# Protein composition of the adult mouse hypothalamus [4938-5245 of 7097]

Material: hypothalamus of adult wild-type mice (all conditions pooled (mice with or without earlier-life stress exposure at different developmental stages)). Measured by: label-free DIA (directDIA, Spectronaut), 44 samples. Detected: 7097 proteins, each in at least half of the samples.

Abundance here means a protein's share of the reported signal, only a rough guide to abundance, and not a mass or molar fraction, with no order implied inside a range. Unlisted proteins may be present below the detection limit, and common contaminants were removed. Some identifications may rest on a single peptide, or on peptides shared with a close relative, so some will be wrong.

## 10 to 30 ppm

| gene | accession | protein name |
| --- | --- | --- |
| 2310061I04Rik | B8JJ66 | RIKEN cDNA 2310061I04 gene |
| Abca2 | P41234 | ATP-binding cassette sub-family A member 2 |
| Abca5 | Q8K448 | Cholesterol transporter ABCA5 |
| Abcb6 | Q9DC29 | ATP-binding cassette sub-family B member 6 |
| Abhd17c | Q8VCV1 | Alpha/beta hydrolase domain-containing protein 17C |
| Acsl5 | Q8JZR0 | Long-chain-fatty-acid--CoA ligase 5 |
| Adck5 | E0CXW2 | AarF domain containing kinase 5 |
| Adcy3 | Q8VHH7 | Adenylate cyclase type 3 |
| Adnp | Q9Z103 | Activity-dependent neuroprotector homeobox protein |
| Adprm | Q99KS6 | Manganese-dependent ADP-ribose/CDP-alcohol diphosphatase |
| Adra1a | P97718 | Alpha-1A adrenergic receptor |
| Agps | Q8C0I1 | Alkyldihydroxyacetonephosphate synthase, peroxisomal |
| Ahsa2 | Q8N9S3 | Activator of 90 kDa heat shock protein ATPase homolog 2 |
| Aif1l | Q9EQX4 | Allograft inflammatory factor 1-like |
| Akap8l | Q9R0L7 | A-kinase anchor protein 8-like |
| Aldh1l2 | Q8K009 | Mitochondrial 10-formyltetrahydrofolate dehydrogenase |
| Alg3 | Q8K2A8 | Dol-P-Man:Man(5)GlcNAc(2)-PP-Dol alpha-1,3-mannosyltransferase |
| Ankle2 | Q6P1H6 | Ankyrin repeat and LEM domain-containing protein 2 |
| Ankrd17 | Q99NH0 | Ankyrin repeat domain-containing protein 17 |
| Ankrd50 | F7BE84 | Ankyrin repeat domain 50 |
| Ano8 | Q6PB70 | Anoctamin-8 |
| Arhgef10l | A2AWP8 | Rho guanine nucleotide exchange factor 10-like protein |
| Arid1b | E9Q4N7 | AT-rich interactive domain-containing protein 1B |
| Arl5a | Q80ZU0 | ADP-ribosylation factor-like protein 5A |
| Atad1 | Q9D5T0 | Outer mitochondrial transmembrane helix translocase |
| Atf2 | P16951 | Cyclic AMP-dependent transcription factor ATF-2 |
| Atp1b4 | Q99ME6 | Protein ATP1B4 |
| B9d1 | Q9R1S0 | B9 domain-containing protein 1 |
| Bdnf | P21237 | Neurotrophic factor BDNF precursor form |
| Bloc1s1 | O55102 | Biogenesis of lysosome-related organelles complex 1 subunit 1 |
| Bltp3a | B2KF50 | Bridge-like lipid transfer protein family member 3A |
| Cacnb1 | A2A543 | Voltage-dependent L-type calcium channel subunit beta-1 |
| Carmil3 | Q3UFQ8 | Capping protein, Arp2/3 and myosin-I linker protein 3 |
| Cc2d1b | Q8BRN9 | Coiled-coil and C2 domain-containing protein 1B |
| Ccdc85a | Q5SP85 | Coiled-coil domain-containing protein 85A |
| Ccdc92 | Q8VDN4 | Coiled-coil domain-containing protein 92 |
| Cdc73 | Q8JZM7 | Parafibromin |
| Chac2 | Q9CQG1 | Putative glutathione-specific gamma-glutamylcyclotransferase 2 |
| Chchd7 | Q8K2Q5 | Coiled-coil-helix-coiled-coil-helix domain-containing protein 7 |
| Clcn7 | O70496 | H(+)/Cl(-) exchange transporter 7 |
| Clec2l | P0C7M9 | C-type lectin domain family 2 member L |
| Cnot4 | Q8BT14 | CCR4-NOT transcription complex subunit 4 |
| Cnst | Q8CBC4 | Consortin |
| COA4 | Q8BT51 | Cytochrome c oxidase assembly factor 4 homolog, mitochondrial |
| Cog1 | Q9Z160 | Conserved oligomeric Golgi complex subunit 1 |
| Cpn2 | Q9DBB9 | Carboxypeptidase N subunit 2 |
| Cpq | Q9WVJ3 | Carboxypeptidase Q |
| Creg2 | Q8BGC9 | Protein CREG2 |
| Csdc2 | Q91YQ3 | Cold shock domain-containing protein C2 |
| Cstpp1 | Q8BHR8 | Centriolar satellite-associated tubulin polyglutamylase complex regulator 1 |
| Ctc1 | Q5SUQ9 | CST complex subunit CTC1 |
| Ctnnbip1 | Q9JJN6 | Beta-catenin-interacting protein 1 |
| Cxadr | P97792 | Coxsackievirus and adenovirus receptor homolog |
| Dbndd1 | Q9CZ00 | Dysbindin domain-containing protein 1 |
| Dcaf11 | Q91VU6 | DDB1- and CUL4-associated factor 11 |
| Dennd5b | A2RSQ0 | DENN domain-containing protein 5B |
| Deptor | Q570Y9 | DEP domain-containing mTOR-interacting protein |
| Dhps | Q3TXU5 | Deoxyhypusine synthase |
| Dhrs11 | Q3U0B3 | Dehydrogenase/reductase SDR family member 11 |
| Dipk2a | Q3USZ8 | Divergent protein kinase domain 2A |
| Dnajc24 | Q91ZF0 | DnaJ homolog subfamily C member 24 |
| Dnajc30 | P59041 | DnaJ homolog subfamily C member 30, mitochondrial |
| Dock11 | A2AF67 | Dedicator of cytokinesis 11 |
| Dock5 | B2RY04 | Dedicator of cytokinesis protein 5 |
| Dpy19l1 | A6X919 | Protein C-mannosyl-transferase DPY19L1 |
| Dstyk | Q6XUX1 | Dual serine/threonine and tyrosine protein kinase |
| Dvl3 | Q61062 | Segment polarity protein dishevelled homolog DVL-3 |
| Dym | Q8CHY3 | Dymeclin |
| Dync2li1 | Q8K0T2 | Cytoplasmic dynein 2 light intermediate chain 1 |
| Ears2 | Q9CXJ1 | Nondiscriminating glutamyl-tRNA synthetase EARS2, mitochondrial |
| Entpd5 | Q9WUZ9 | Ectonucleoside triphosphate diphosphohydrolase 5 |
| Fam114a1 | Q9D281 | Protein Noxp20 |
| Fastkd2 | Q922E6 | FAST kinase domain-containing protein 2, mitochondrial |
| Fchsd2 | Q3USJ8 | F-BAR and double SH3 domains protein 2 |
| Fen1 | P39749 | Flap endonuclease 1 |
| Fermt3 | Q8K1B8 | Fermitin family homolog 3 |
| Fgd4 | Q91ZT5 | FYVE, RhoGEF and PH domain-containing protein 4 |
| Fgf2 | P15655 | Fibroblast growth factor 2 |
| Fgfr1op2 | Q9CRA9 | FGFR1 oncogene partner 2 homolog |
| Fhip2a | Q8CDM8 | FHF complex subunit HOOK interacting protein 2A |
| Fn1 | P11276 | Fibronectin |
| Frs2 | Q8C180 | Fibroblast growth factor receptor substrate 2 |
| Fuca2 | Q99KR8 | Plasma alpha-L-fucosidase |
| Gab2 | Q9Z1S8 | GRB2-associated-binding protein 2 |
| Gabrg1 | Q9R0Y8 | Gamma-aminobutyric acid receptor subunit gamma-1 |
| Galnt12 | Q8BGT9 | Polypeptide N-acetylgalactosaminyltransferase 12 |
| Galnt17 | Q7TT15 | Polypeptide N-acetylgalactosaminyltransferase 17 |
| Gbp9 | Q8BTS3 | Guanylate-binding protein 9 |
| Ggt7 | Q99JP7 | Glutathione hydrolase 7 |
| Gigyf2 | Q6Y7W8 | GRB10-interacting GYF protein 2 |
| Gjb2 | Q00977 | Gap junction beta-2 protein |
| Glcci1 | Q8K3I9 | Glucocorticoid-induced transcript 1 protein |
| Gnal | Q66L47 | Guanine nucleotide-binding protein G(olf) subunit alpha |
| Golph3l | Q8R088 | Golgi phosphoprotein 3-like |
| Gpatch11 | Q3UFS4 | G patch domain-containing protein 11 |
| Gpc4 | P51655 | Glypican-4 |
| Gpr107 | Q8BUV8 | Protein GPR107 |
| Gpr89 | Q8BS95 | Golgi pH regulator |
| Grid2 | Q61625 | Glutamate receptor ionotropic, delta-2 |
| Grm4 | Q68EF4 | Metabotropic glutamate receptor 4 |
| Gstt3 | Q99L20 | Glutathione S-transferase theta-3 |
| Gtf3c1 | Q8K284 | General transcription factor 3C polypeptide 1 |
| Guf1 | Q8C3X4 | Translation factor Guf1, mitochondrial |
| Hace1 | Q3U0D9 | E3 ubiquitin-protein ligase HACE1 |
| Hdac2 | P70288 | Histone deacetylase 2 |
| Heatr3 | Q8BQM4 | HEAT repeat-containing protein 3 |
| Hexa | P29416 | Beta-hexosaminidase subunit alpha |
| Hint2 | Q9D0S9 | Adenosine 5'-monophosphoramidase HINT2 |
| Hmg20a | Q9DC33 | High mobility group protein 20A |
| Icoslg | Q9JHJ8 | ICOS ligand |
| Ift140 | E9PY46 | Intraflagellar transport protein 140 homolog |
| Ift70b | Q9CY00 | Intraflagellar transport protein 70B |
| Ift81 | O35594 | Intraflagellar transport protein 81 homolog |
| Ikbkb | O88351 | Inhibitor of nuclear factor kappa-B kinase subunit beta |
| Il1rapl1 | P59823 | Interleukin-1 receptor accessory protein-like 1 |
| Impdh1 | P50096 | Inosine-5'-monophosphate dehydrogenase 1 |
| Inpp5k | Q8C5L6 | Inositol polyphosphate 5-phosphatase K |
| Islr2 | Q5RKR3 | Immunoglobulin superfamily containing leucine-rich repeat protein 2 |
| Itga3 | Q62470 | Integrin alpha-3 |
| Itga6 | Q61739 | Integrin alpha-6 |
| Jak1 | P52332 | Tyrosine-protein kinase JAK1 |
| Kcnb1 | Q03717 | Potassium voltage-gated channel subfamily B member 1 |
| Kcnc2 | Q14B80 | Voltage-gated potassium channel KCNC2 |
| Kiaa1549 | Q68FD9 | UPF0606 protein KIAA1549 |
| Lamb1 | P02469 | Laminin subunit beta-1 |
| Lamtor5 | Q9D1L9 | Ragulator complex protein LAMTOR5 |
| Larp4 | Q8BWW4 | La-related protein 4 |
| Lemd2 | Q6DVA0 | LEM domain-containing protein 2 |
| Lgi4 | Q8K1S1 | Leucine-rich repeat LGI family member 4 |
| Limk2 | O54785 | LIM domain kinase 2 |
| Lipe | P54310 | Hormone-sensitive lipase |
| Lonp2 | Q9DBN5 | Lon protease homolog 2, peroxisomal |
| Lrfn3 | Q8BLY3 | Leucine-rich repeat and fibronectin type-III domain-containing protein 3 |
| Lrrc73 | B2RWC4 | Leucine-rich repeat-containing protein 73 |
| Lsm14b | Q8CGC4 | Protein LSM14 homolog B |
| Map3k5 | O35099 | Mitogen-activated protein kinase kinase kinase 5 |
| Map3k7 | Q62073 | Mitogen-activated protein kinase kinase kinase 7 |
| Map4k3 | Q99JP0 | Mitogen-activated protein kinase kinase kinase kinase 3 |
| Mapda | Q80SY6 | N6-Methyl-AMP deaminase |
| Mapk8ip2 | Q9ERE9 | C-Jun-amino-terminal kinase-interacting protein 2 |
| Mbd2 | Q9Z2E1 | Methyl-CpG-binding domain protein 2 |
| Mbd3 | Q9Z2D8 | Methyl-CpG-binding domain protein 3 |
| Mcf2l | Q64096 | Guanine nucleotide exchange factor DBS |
| Mfap1a/Mfap1b | C0HKD8 | Microfibrillar-associated protein 1A |
| Mob3a | Q8BSU7 | MOB kinase activator 3A |
| Mrps34 | Q9JIK9 | Small ribosomal subunit protein mS34 |
| Mrto4 | Q9D0I8 | mRNA turnover protein 4 homolog |
| Mtmr12 | Q80TA6 | Myotubularin-related protein 12 |
| Mtr | A6H5Y3 | Methionine synthase |
| Mul1 | Q8VCM5 | Mitochondrial ubiquitin ligase activator of NFKB 1 |
| Mvp | E9Q3X0 | Major vault protein |
| Naaa | Q9D7V9 | N-acylethanolamine-hydrolyzing acid amidase |
| Nars2 | Q8BGV0 | Asparaginyl-tRNA synthetase |
| Ncbp3 | Q8BZR9 | Nuclear cap-binding protein subunit 3 |
| Ndfip1 | Q8R0W6 | NEDD4 family-interacting protein 1 |
| Ndufaf5 | A2APY7 | Arginine-hydroxylase NDUFAF5, mitochondrial |
| Nelfa | Q8BG30 | Negative elongation factor A |
| Nlrx1 | Q3TL44 | NLR family member X1 |
| Nosip | Q9D6T0 | Nitric oxide synthase-interacting protein |
| Ntng2 | Q8R4F1 | Netrin-G2 |
| Nudt8 | Q9CR24 | Mitochondrial coenzyme A diphosphatase NUDT8 |
| Nup107 | Q8BH74 | Nuclear pore complex protein Nup107 |
| Nup155 | Q99P88 | Nuclear pore complex protein Nup155 |
| Ogfr | Q99PG2 | Opioid growth factor receptor |
| Olfm3 | P63056 | Noelin-3 |
| P2rx7 | Q9Z1M0 | P2X purinoceptor 7 |
| P4htm | Q8BG58 | Transmembrane prolyl 4-hydroxylase |
| Paf1 | Q8K2T8 | RNA polymerase II-associated factor 1 homolog |
| Paox | Q8C0L6 | Peroxisomal N(1)-acetyl-spermine/spermidine oxidase |
| Papola | Q61183 | Poly(A) polymerase alpha |
| Parg | O88622 | Poly(ADP-ribose) glycohydrolase |
| Pcdhgc3 | Q91XX1 | Protocadherin gamma-C3 |
| Pcnx3 | Q8VI59 | Pecanex-like protein 3 |
| Pex3 | Q9QXY9 | Peroxisomal biogenesis factor 3 |
| Pex6 | Q99LC9 | Peroxisomal ATPase PEX6 |
| Pgap4 | Q91YV9 | GPI-N-acetylgalactosamine transferase PGAP4 |
| Phldb1 | Q6PDH0 | Pleckstrin homology-like domain family B member 1 |
| Pid1 | Q3UBG2 | PTB-containing, cubilin and LRP1-interacting protein |
| Pja2 | Q80U04 | E3 ubiquitin-protein ligase Praja-2 |
| Plek | Q9JHK5 | Pleckstrin |
| Plpp7 | Q91WB2 | Inactive phospholipid phosphatase 7 |
| Plxna3 | P70208 | Plexin-A3 |
| Pnp2 | Q9D8C9 | Purine nucleoside phosphorylase |
| Polr1c | P52432 | DNA-directed RNA polymerases I and III subunit RPAC1 |
| Polr2c | P97760 | DNA-directed RNA polymerase II subunit RPB3 |
| Ppp1r3d | A2AJW4 | Protein phosphatase 1 regulatory subunit |
| Ppp3cc | P48455 | Serine/threonine-protein phosphatase 2B catalytic subunit gamma isoform |
| Prelp | Q9JK53 | Prolargin |
| Prkg1 | P0C605 | cGMP-dependent protein kinase 1 |
| Prkg2 | Q61410 | cGMP-dependent protein kinase 2 |
| Prkra | Q9WTX2 | Interferon-inducible double-stranded RNA-dependent protein kinase activator A |
| Prmt7 | Q922X9 | Protein arginine N-methyltransferase 7 |
| Prp4k | Q61136 | Serine/threonine-protein kinase PRP4 homolog |
| Ptpn2 | Q06180 | Tyrosine-protein phosphatase non-receptor type 2 |
| Pum2 | Q80U58 | Pumilio homolog 2 |
| Purg | Q8R4E6 | Purine-rich element-binding protein gamma |
| Rabep2 | Q91WG2 | Rab GTPase-binding effector protein 2 |
| Rbm5 | Q91YE7 | RNA-binding protein 5 |
| Rdh13 | Q8CEE7 | Retinol dehydrogenase 13 |
| Rictor | Q6QI06 | Rapamycin-insensitive companion of mTOR |
| Rnf20 | Q5DTM8 | E3 ubiquitin-protein ligase BRE1A |
| Rnf40 | Q3U319 | E3 ubiquitin-protein ligase BRE1B |
| Rrp12 | Q6P5B0 | RRP12-like protein |
| Rtkn | Q8C6B2 | Rhotekin |
| Rtl1 | Q7M732 | Retrotransposon-like protein 1 |
| Scn5a | Q9JJV9 | Sodium channel protein type 5 subunit alpha |
| Scn8a | Q9WTU3 | Sodium channel protein type 8 subunit alpha |
| Sepsecs | Q6P6M7 | O-phosphoseryl-tRNA(Sec) selenium transferase |
| Serpind1 | P49182 | Heparin cofactor 2 |
| Sf3a3 | Q9D554 | Splicing factor 3A subunit 3 |
| Slc25a19 | Q9DAM5 | Mitochondrial thiamine pyrophosphate carrier |
| Slc25a21 | Q8BZ09 | Mitochondrial 2-oxodicarboxylate carrier |
| Slc25a53 | A2AF28 | Solute carrier family 25, member 53 |
| Slc29a1 | Q9JIM1 | Equilibrative nucleoside transporter 1 |
| Slit1 | Q80TR4 | Slit homolog 1 protein |
| Slitrk5 | Q810B7 | SLIT and NTRK-like protein 5 |
| Smarcd1 | Q61466 | SWI/SNF-related matrix-associated actin-dependent regulator of chromatin subfamily D member 1 |
| Smpd2 | O70572 | Sphingomyelin phosphodiesterase 2 |
| Smpd3 | Q9JJY3 | Sphingomyelin phosphodiesterase 3 |
| Smpd4 | Q6ZPR5 | Sphingomyelin phosphodiesterase 4 |
| Smug1 | Q6P5C5 | Single-strand selective monofunctional uracil DNA glycosylase |
| Snn | P61807 | Stannin |
| Snx25 | E9Q1K0 | Sorting nexin 25 |
| Sorcs1 | Q9JLC4 | VPS10 domain-containing receptor SorCS1 |
| Specc1l | Q2KN98 | Cytospin-A |
| Sptlc2 | P97363 | Serine palmitoyltransferase 2 |
| Srsf11 | E9Q6E5 | Serine and arginine-rich splicing factor 11 |
| Stambpl1 | Q76N33 | AMSH-like protease |
| Stard7 | Q8R1R3 | StAR-related lipid transfer protein 7, mitochondrial |
| Stau1 | A2A5R8 | Double-stranded RNA-binding protein Staufen homolog 1 |
| Stim2 | P83093 | Stromal interaction molecule 2 |
| Stk16 | O88697 | Serine/threonine-protein kinase 16 |
| Sugct | Q7TNE1 | Succinyl-CoA:glutarate CoA-transferase |
| Sun2 | Q8BJS4 | SUN domain-containing protein 2 |
| Taok2 | Q6ZQ29 | Serine/threonine-protein kinase TAO2 |
| Tax1bp3 | Q9DBG9 | Tax1-binding protein 3 |
| Tbc1d10a | P58802 | TBC1 domain family member 10A |
| Tcp11l2 | Q8K1H7 | T-complex protein 11-like protein 2 |
| Tex10 | Q3URQ0 | Testis-expressed protein 10 |
| Tex16 | F6UK53 | Testis expressed gene 16 |
| Tlcd4 | Q8CGF5 | TLC domain-containing protein 4 |
| Tmem132b | F7BAB2 | Transmembrane protein 132B |
| Tmem230 | Q8CIB6 | Transmembrane protein 230 |
| Tmem259 | Q8CIV2 | Membralin |
| Tnnt3 | A0A0R4J1A8 | Troponin T, fast skeletal muscle |
| Trappc11 | B2RXC1 | Trafficking protein particle complex subunit 11 |
| Trh | Q62361 | Pro-thyrotropin-releasing hormone |
| Tsen15 | Q8R3W5 | tRNA-splicing endonuclease subunit Sen15 |
| Ttc33 | Q9D6K7 | Tetratricopeptide repeat protein 33 |
| Ttc9b | Q9D6E4 | Tetratricopeptide repeat protein 9B |
| Ttll1 | Q91V51 | Polyglutamylase complex subunit TTLL1 |
| Ubash3b | Q8BGG7 | Ubiquitin-associated and SH3 domain-containing protein B |
| Unc5a | Q8K1S4 | Netrin receptor UNC5A |
| Urgcp | Q5NCI0 | Up-regulator of cell proliferation |
| Vangl2 | Q91ZD4 | Vang-like protein 2 |
| Vldlr | P98156 | Very low-density lipoprotein receptor |
| Vps13d | B1ART1 | Vacuolar protein sorting 13D |
| Wdr18 | Q4VBE8 | WD repeat-containing protein 18 |
| Wwp1 | Q8BZZ3 | NEDD4-like E3 ubiquitin-protein ligase WWP1 |
| Xpr1 | Q9Z0U0 | Solute carrier family 53 member 1 |
| Ythdc2 | B2RR83 | 3'-5' RNA helicase YTHDC2 |
| Zcchc18 | Q8VD24 | Zinc finger CCHC domain-containing protein 18 |
| Zpr1 | Q62384 | Zinc finger protein ZPR1 |
| Zranb2 | Q9R020 | Zinc finger Ran-binding domain-containing protein 2 |

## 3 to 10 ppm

| gene name | accession | protein |
| --- | --- | --- |
| Adrm1 | Q9JKV1 | Proteasomal ubiquitin receptor ADRM1 |
| Ag2 | Q3UPL5 | Uncharacterized protein C11orf96 homolog |
| Apod | P51910 | Apolipoprotein D |
| Cpsf3 | Q9QXK7 | Cleavage and polyadenylation specificity factor subunit 3 |
| Cstf1 | Q99LC2 | Cleavage stimulation factor subunit 1 |
| Dmap1 | Q9JI44 | DNA methyltransferase 1-associated protein 1 |
| Dnajc12 | Q9R022 | DnaJ homolog subfamily C member 12 |
| Elmod2 | Q8BGF6 | ELMO domain-containing protein 2 |
| Erbb4 | Q61527 | Receptor tyrosine-protein kinase erbB-4 |
| Fbxl15 | Q91W61 | F-box/LRR-repeat protein 15 |
| Fbxo21 | Q8VDH1 | F-box only protein 21 |
| Fmr1 | P35922 | Fragile X messenger ribonucleoprotein 1 |
| Gabra5 | Q8BHJ7 | Gamma-aminobutyric acid receptor subunit alpha-5 |
| Gatb | Q99JT1 | Glutamyl-tRNA(Gln) amidotransferase subunit B, mitochondrial |
| Gpaa1 | Q9WTK3 | GPI-anchor transamidase component GPAA1 |
| Gsdme | Q9Z2D3 | Gasdermin-E |
| Hdac8 | Q8VH37 | Histone deacetylase 8 |
| Herc2 | Q4U2R1 | E3 ubiquitin-protein ligase HERC2 |
| Kif13b | A0A286YCV9 | Kinesin family member 13B |
| Man2b2 | O54782 | Epididymis-specific alpha-mannosidase |
| Map3k10 | Q66L42 | Mitogen-activated protein kinase kinase kinase 10 |
| Mrps16 | Q9CPX7 | Small ribosomal subunit protein bS16m |
| Mrps18b | Q99N84 | Small ribosomal subunit protein mS40 |
| Pex12 | Q8VC48 | Peroxisome assembly protein 12 |
| Phactr3 | Q8BYK5 | Phosphatase and actin regulator 3 |
| Prcp | Q7TMR0 | Lysosomal Pro-X carboxypeptidase |
| Ptgfrn | Q9WV91 | Prostaglandin F2 receptor negative regulator |
| Ptgr1 | Q91YR9 | Prostaglandin reductase 1 |
| Pycard | Q9EPB4 | Apoptosis-associated speck-like protein containing a CARD |
| Rbm42 | Q91V81 | RNA-binding protein 42 |
| Rnf141 | Q99MB7 | RING finger protein 141 |
| Shc3 | A0A5F8MPM1 | Src homology 2 domain-containing transforming protein C3 |
| Slc38a7 | Q8BWH0 | Sodium-coupled neutral amino acid transporter 7 |
| Slc44a2 | Q8BY89 | Choline transporter-like protein 2 |
| Snx18 | Q91ZR2 | Sorting nexin-18 |
| Sorbs3 | Q9R1Z8 | Vinexin |
| Ssu72 | Q9CY97 | RNA polymerase II subunit A C-terminal domain phosphatase SSU72 |
| Syt9 | Q9R0N9 | Synaptotagmin-9 |
| Taok1 | Q5F2E8 | Serine/threonine-protein kinase TAO1 |
| Ttc8 | Q8VD72 | Tetratricopeptide repeat protein 8 |
| Uqcc5 | Q8C1Q6 | Ubiquinol-cytochrome c reductase complex assembly factor 5 |
| Usp33 | Q8R5K2 | Ubiquitin carboxyl-terminal hydrolase 33 |
| Zmym4 | A2A791 | Zinc finger MYM-type protein 4 |
| Znfx1 | Q8R151 | NFX1-type zinc finger-containing protein 1 |